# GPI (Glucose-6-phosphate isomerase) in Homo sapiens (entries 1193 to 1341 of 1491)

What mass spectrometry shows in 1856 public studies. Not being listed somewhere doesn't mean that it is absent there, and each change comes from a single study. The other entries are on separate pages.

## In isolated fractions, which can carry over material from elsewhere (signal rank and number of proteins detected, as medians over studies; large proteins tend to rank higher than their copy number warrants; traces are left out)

  aorta, anion exchange late peak [no. 220 of 1200 (1 study)]
  AGS cells, extracellular vesicles [no. 250 of 1400 (1 study)]
  MIHA cells, extracellular vesicles [no. 280 of 1800 (1 study)]
  HD-MB03 cells, nucleus [no. 300 of 2200 (1 study)]
  hippocampus, extracellular matrix [no. 150 of 500 (1 study)]
  HBEC34-KT cells, culture medium [no. 250 of 1400 (1 study)]
  endothelial cells, extracellular vesicles [no. 220 of 1100 (1 study)]
  aorta, heparin cation exchange peak [no. 290 of 1900 (1 study)]
  RL95-2 cells, extracellular vesicles [no. 260 of 1400 (1 study)]
  ascites, extracellular vesicles [no. 260 of 1500 (1 study)]
  K562 cells, lysosomal insoluble fraction [no. 410 of 3600 (1 study)]
  carotid atherosclerotic plaque, extracellular vesicles [no. 220 of 980 (2 studies, 210 to 220)]
  aortic valve, extracellular vesicles [no. 210 of 900 (1 study)]
  BxPC-3 cells, extracellular vesicles [no. 430 of 3600 (2 studies, 140 to 710)]
  HEK293T cells, microsomes [no. 570 of 6400 (1 study)]
  bone marrow, extracellular vesicles [no. 220 of 950 (1 study)]
  prefrontal cortex, extracellular vesicles [no. 210 of 820 (1 study)]
  16HBE14o- cells, microvesicles (Homo sapiens with Mycobacteroides abscessus) [no. 510 of 4500 (1 study)]
  aorta, whole extract [no. 260 of 1200 (1 study)]
  amniotic fluid, extracellular vesicles [no. 500 of 4100 (2 studies, 380 to 620)]
  NB-EBC1 cells, plasma membrane [no. 580 of 5000 (1 study)]
  KU812 cells, RNA-binding proteome [no. 310 of 1400 (1 study)]
  HL-60 cells, nucleus [no. 360 of 1900 (1 study)]
  1411H cells, culture medium [no. 260 of 990 (1 study)]
  BEAS-2B cells, nucleus [no. 500 of 3600 (1 study)]
  DOK cells, migrasomes [no. 400 of 2300 (1 study)]
  brain microvascular endothelial cells, extracellular vesicles [no. 330 of 1500 (1 study)]
  blood plasma, depleted of abundant proteins [no. 400 of 2200 (6 studies, 220 to 680)]
  hippocampus, extracellular vesicles [no. 250 of 870 (1 study)]
  iPSC-derived cortical neurons, insoluble fraction [no. 500 of 3200 (1 study)]
  metastatic melanoma tissue, extracellular vesicles [no. 690 of 6000 (1 study)]
  WI-26 fibroblasts, culture medium [no. 400 of 2000 (1 study)]
  fibroblasts, mitochondria-enriched membranes [no. 500 of 3100 (1 study)]
  induced pluripotent stem cells, mitochondria-enriched membranes [no. 530 of 3300 (1 study)]
  brain microvascular endothelial cells, extracellular vesicles (Homo sapiens with Escherichia coli) [no. 320 of 1200 (1 study)]
  iPSC-derived motor neurons, synaptosomes [no. 540 of 3300 (1 study)]
  cardiac progenitor cells, extracellular vesicles [no. 310 of 1100 (1 study)]
  P493-6 cells, membranes [no. 510 of 2700 (1 study)]
  virions (Human betaherpesvirus 5 with Homo sapiens) [no. 420 of 1800 (1 study)]
  umbilical vein endothelial cells, mitochondria [no. 600 of 2900 (1 study)]
  NCI-H358 cells in decellularized lung scaffold, extracellular matrix extract (Homo sapiens with Rattus norvegicus) [no. 620 of 3000 (1 study)]
  OMM2.5 cells, extracellular vesicles [no. 460 of 1600 (1 study)]
  MOLM-13 cells, mitochondria [no. 540 of 2100 (1 study)]
  HEK293T cells, mitochondria [no. 620 of 2800 (1 study)]
  skin, amyloid fibril extract [no. 520 of 1900 (1 study)]
  NLF cells, plasma membrane [no. 830 of 4300 (1 study)]
  virions (Zaire ebolavirus with Homo sapiens) [no. 740 of 3300 (1 study)]
  HIPEC cells, extracellular vesicles (Homo sapiens with Human betaherpesvirus 5) [no. 610 of 2300 (1 study)]
  breast fibroblasts, extracellular vesicles [no. 560 of 1900 (1 study)]
  HIPEC cells, extracellular vesicles [no. 610 of 2200 (1 study)]
  engineered vascular tissue, ECM-enriched extract (guanidine) [no. 1200 of 7800 (1 study)]
  NCCIT cells, membranes [no. 780 of 3400 (1 study)]
  16HBE14o- cells, microvesicles [no. 830 of 3800 (1 study)]
  MM.1S cells, cell surface [no. 740 of 2900 (1 study)]
  iPSC-derived astrocytes, culture medium [no. 780 of 3100 (1 study)]
  U2OS cells, mitochondrial membranes [no. 850 of 3600 (1 study)]
  HEK293F cells, nucleus [no. 1000 of 5100 (1 study)]
  U2OS cells, mitochondria-enriched membranes [no. 940 of 3900 (1 study)]
  SH-SY5Y cells, mitochondria [no. 840 of 3000 (1 study)]
  Kelly cells, plasma membrane [no. 930 of 3400 (1 study)]
  cerebral cortex, microvessels [no. 1300 of 6100 (1 study)]
  HEK293 cells, nucleoplasm [no. 990 of 3400 (1 study)]
  neuroblastoma xenograft, plasma membrane [no. 1200 of 4400 (1 study)]
  SK-N-AS cells, plasma membrane [no. 1200 of 4400 (1 study)]
  iPSC-derived cardiac fibroblast matrix, decellularized extracellular matrix [no. 1400 of 5700 (1 study)]
  NGP cells, plasma membrane [no. 1400 of 5500 (1 study)]
  glioblastoma cells, mitochondria-associated membranes [no. 1800 of 7500 (1 study)]

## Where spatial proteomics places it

  cytoplasm [MRC-5 cells, fibroblasts, liver, HCT116 cells]
  cytosol [U2OS cells, HFFF2 cells, SGBS adipocytes, SGBS preadipocytes, THP-1 cells, iNeurons, HaCaT cells, A549 cells]

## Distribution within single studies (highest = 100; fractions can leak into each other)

  HBMEC/ciB cells plasma membrane 100, HBMEC/ciB cells crude membranes 68, hCMEC/D3 cells plasma membrane 32, hCMEC/D3 cells crude membranes 25
  SK-BR-3 cells 100, LCC2 cells 79, MCF7 cells 72, HCC1187 cells 71, down to BT-549 cells 44
  HCC1599 cells 100, MDA-MB-453 cells 59, MDA-MB-468 cells 48, HCC1937 cells 43, down to BT-549 cells 37
  induced pluripotent stem cells 100, cortical neurons 98, neural progenitor cells 49
  HT-29 cells 100, RKO cells 85, induced pluripotent stem cells 49
  Caki-2 cells 100, A-498 cells 93, Caki-1 cells 49, ECRF24 cells 47, down to ACHN cells 40
  U-937 cells 100, SKM-1 cells 74, PL-21 cells 68, MV4-11 cells 67, down to ML-2 cells 27
  SK-MEL-1 cells 100, G-361 cells 64, RPMI-7951 cells 64, A375 cells 57, down to SH-4 cells 50
  PEER cells 100, BE-13 cells 92, TALL-104 cells 86, MOLT-16 cells 80, down to KARPAS-45 cells 21
  COR-L24 cells 100, TT cells 55, KYSE-270 cells 40, SU.86.86 cells 25
  MIA PaCa-2 cells 100, PL45 cells 56, Hs 766T cells 55, AsPC-1 cells 31
  Caco-2 cells membranes 100, SK-BR-3 cells membranes 80, PNT2 cells membranes 35
  fractions of trophectoderm stem cells: extracellular vesicles 100, whole 100, nanovesicles 6
  pelvis 100, vertebra 94, skull 49
  adipocytes 100, white adipose tissue 88, stromal vascular fraction 42
  HuH-1 cells 100, PLC/PRF/5 cells 67, SNU-387 cells 42, SNU-182 cells 33, down to HuH-6 cells 15
  NCI-H2030 cells 100, A431 cells 81, MCF7 cells 76, BLM cells 73, down to LPS141 cells 37
  MM.1S cells extracellular vesicles 100, U266 cells extracellular vesicles 44, H929 cells extracellular vesicles 22
  SW1990 cells 100, Panc 10.05 cells 69, MIA PaCa-2 cells 64, HPAC cells 50, down to PANC-1 cells 30
  HuH-1 cells 100, PLC/PRF/5 cells 67, SNU-387 cells 41, PH5CH-LTm cells 34, down to Huh-6 cells 15
  GIN28 cells membranes 100, astrocytes membranes 70, GIN31 cells membranes 59, GIN8 cells membranes 48
  OVSAHO cells 100, KURAMOCHI cells 72, CaOV3 cells 53, NIH:OVCAR-3 cells 52, down to ES-2 cells 17
  fractions of neural stem cells: cytosol 100, whole 94, nucleus 16
  fractions of DiFi cells: non-vesicular fraction 100, extracellular vesicles 39, heavy extracellular vesicles 14
  MOLM-16 cells 100, NOMO-1 cells 47, K562 cells 39
  fractions of HEK293T cells: whole 100, microsomes 80, REEP5-positive ER membrane vesicles 51
  fractions of HEK293T cells: whole 100, microsomes 71, SEC61b-positive ER membrane vesicles 36
  fractions of MDA-MB-231 cells: large extracellular vesicles 100, motile vesicles 75, blebbisomes 67, small extracellular vesicles 25

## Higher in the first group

  PeS-9 (4 µM, 48 h) vs DMSO vehicle — human 22Rv1 prostate cancer cells — 2.2x (n=3)
  about 31-33 weeks vs about 20 weeks of gestation — albumin-depleted amniotic fluid from pregnant women — 1.4x (n=7)
  about 31-33 weeks vs about 26 weeks of gestation — albumin-depleted amniotic fluid from pregnant women — 1.3x (n=7)
  EBV infection (4 days) vs uninfected — primary B cells isolated from human peripheral blood and cultured — 1.5x (n=3)
  EBV infection (7 days) vs uninfected — primary B cells isolated from human peripheral blood and cultured — 1.7x (n=3)
  EBV infection (14 days) vs uninfected — primary B cells isolated from human peripheral blood and cultured — 2.1x (n=3)
  EBV infection (28 days) vs uninfected — primary B cells isolated from human peripheral blood and cultured — 1.7x (n=3)
  activated platelet-rich plasma vs platelet-poor plasma — blood plasma fractions of elderly patients after depletion of abundant proteins — 2.7x (n=32)
  7 days storage vs immediate processing, citrate tube — large extracellular vesicles isolated from blood plasma of healthy adults — 5.6x (n=3)
  COVID-19 patients vs healthy controls — high-abundance-protein-depleted serum from adult humans — 1.4x (n=7)
  end of surgery vs before surgery — serum of patients undergoing elective major surgery — 1.9x (n=20)
  first postoperative day vs before surgery — serum of patients undergoing elective major surgery — 1.9x (n=20)
  anoxia vs 20% oxygen — cultured human bone marrow mesenchymal stem cells — 2.3x (n=3)
  ischemia vs 20% oxygen — cultured human bone marrow mesenchymal stem cells — 2.3x (n=3)
  3D culture vs 2D culture — human C3A hepatocellular carcinoma cells — 1.7x (n=3)
  SARS-CoV-2 infection (24 h) vs mock — human Calu-3 cells — 2.1x (n=3)
  directed maturation protocol vs serum-free protocol — human pluripotent stem cell-derived cardiac organoids — 1.6x (n=4)
  day 70 vs day 0 of differentiation — human cerebral organoids derived from stem cells — 1.7x (n=4)
  day 120 vs day 0 of differentiation — human cerebral organoids derived from stem cells — 1.7x (n=4)
  subarachnoid hemorrhage vs control — cerebrospinal fluid from human patients — 1.5x (n=4)
  differentiated cells vs stem cells — differentiated epithelial cells of human colon organoids grown in vitro vs stem cells of human colon organoids grown in vitro — 2x (n=3)
  neurons vs neural progenitor cells — cortical neurons differentiated from human induced pluripotent stem cells vs neural progenitor cells differentiated from human induced pluripotent stem cells — 1.9x (n=6)
  cortical organoids (IDMA medium) vs undifferentiated iPSCs — 10-week cortical organoids differentiated from human induced pluripotent stem cells vs human induced pluripotent stem cells (UCLiOO017-A-1 line) — 1.8x (n=3)
  P2 + P5 peptides vs untreated — secreted proteins in serum-free culture supernatant of primary human dermal fibroblasts — quantified only in P2+P5 peptides (n=3)
  rosiglitazone vs solvent control — adipocytes differentiated in culture from stromal vascular fraction cells of human subcutaneous adipose tissue — 1.9x (n=7)
  3D bioreactor vs 2D plate culture, exomeres — conditioned medium of human DiFi colorectal cancer cells — 3.6x (n=3)
  3D bioreactor vs 2D plate culture, supermeres — conditioned medium of human DiFi colorectal cancer cells — 3.7x (n=3)
  invasive carcinoma vs FOXJ1-negative epithelium — laser-microdissected epithelial cells from human fallopian tube lesions and high-grade serous carcinoma — 1.7x (n=6)
  COX6B1 knockout vs wild type — human HEK293 cells — 1.6x (n=3)
  TSPAN2 overexpression vs CD63 overexpression — extracellular vesicles from human HEK-293T cells — 2.2x (n=3)
  cysteine-free medium vs complete medium (24 h) — human HEK293T cells — 1.5x (n=4)
  MG132 vs DMSO in cysteine-free medium — human HEK293T cells — 2.7x (n=4)
  MLN4924 vs DMSO in cysteine-free medium — human HEK293T cells — 1.8x (n=4)
  14 days on 2D polystyrene vs day 0 — CD34-positive hematopoietic stem cells from mobilized peripheral blood of healthy donors, expanded in vitro — 1.8x (n=4)
  14 days on 3D PDMS scaffolds vs day 0 — CD34-positive hematopoietic stem cells from mobilized peripheral blood of healthy donors, expanded in vitro — 2x (n=4)
  10 µM tebufenpyrad (24 h) vs DMSO solvent control — culture medium of differentiated human HepaRG cells — 2.8x (n=3)
  PHD2 and GSTP1 double knockout vs control — human HT29 colorectal cancer cells — 1.7x (n=3)
  ionizing radiation-induced senescence vs proliferating cells — human hTERT RPE-1 retinal pigment epithelial cells — 1.5x (n=4)
  replicative senescent vs proliferative — NP-40-insoluble fraction of human IMR90 lung fibroblasts — 1.8x (n=4)
  replicative senescent vs proliferative, both ATP-supplemented — NP-40-insoluble fraction of human IMR90 lung fibroblasts — 1.6x (n=4)
  day 40 neurons vs undifferentiated iPSCs — human iPSC-derived NGN2-induced glial-free excitatory neurons (igNeurons) differentiated from iPSCs — 1.9x (n=3)
  day 60 vs day 5 of maturation, cTnC D65A mutant — human iPSC-derived cardiomyocytes — 3.2x (n=3)
  apical-out suspension culture vs Matrigel culture, both in differentiation medium for 6 days — human jejunal enteroids derived from adult stem cells — 1.9x (n=4)
  ATP6V1E1 knockdown vs non-targeting control — lysosomes isolated by Lyso-IP from human K562 CRISPRi cells (total lysosomal extract) — 2.1x (n=3)
  chromophobe renal cell carcinoma tumour vs adjacent healthy kidney tissue — adjacent non-tumour kidney tissue from patients with chromophobe renal cell carcinoma — 2.5x (n=10)
  LNCaP prostate cancer cells vs benign RWPE-1 cells, both in MEM — human LNCaP prostate cancer cells vs human RWPE-1 benign prostate epithelial cells — 1.6x (n=3)
  lung adenocarcinoma vs matched adjacent normal lung — surgically resected lung tissue from lung adenocarcinoma patients — 1.5x (n=22)
  CL1-5 cell line vs CL1-0 cell line — membrane proteins from human lung adenocarcinoma cell lines — 2.2x (n=3)
  palbociclib (7 days) vs DMSO, serum-free medium for the last 24 h — human MDA-MB-231 breast cancer cells — 1.3x (n=3)
  palbociclib (7 days) vs DMSO — serum-free culture medium of human MDA-MB-231 breast cancer cells — 1.5x (n=3)
  Melbourne Medium vs conventional DMEM, both in 2D culture — human MDA-MB-231 breast cancer cells — 1.5x (n=4)
  3D neurosphere culture vs 2D monolayer culture — iPSC-derived neural stem cells from human donors — 1.6x (n=5)